SFPQ Splicing factor proline and glutamine rich in Canis lupus

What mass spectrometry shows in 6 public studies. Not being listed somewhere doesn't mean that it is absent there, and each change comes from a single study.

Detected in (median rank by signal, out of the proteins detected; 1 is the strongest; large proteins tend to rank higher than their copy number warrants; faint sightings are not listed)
mammary tumor; #83 of 2000 (1 study)
MDCK cells (Canis lupus familiaris with Influenza A virus); #150 of 1300 (1 study)
endothelial colony-forming cells; #350 of 7200 (1 study)
SI-6 cells (Canis lupus familiaris with Influenza A virus); #190 of 1300 (1 study)

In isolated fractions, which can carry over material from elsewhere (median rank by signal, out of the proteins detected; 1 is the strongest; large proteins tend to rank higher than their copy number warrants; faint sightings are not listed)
dog uterine stromal cells, extracellular vesicles; #240 of 2200 (1 study)
MDCK cells, extracellular vesicles; #150 of 780 (1 study)
ileum, mucus; #360 of 3100 (1 study)
jejunum, mucus; #440 of 3500 (1 study)
distal colon, mucus; #520 of 3600 (1 study)
cecum, mucus; #460 of 2700 (1 study)
proximal colon, mucus; #520 of 3200 (1 study)
duodenum, mucus; #550 of 3300 (1 study)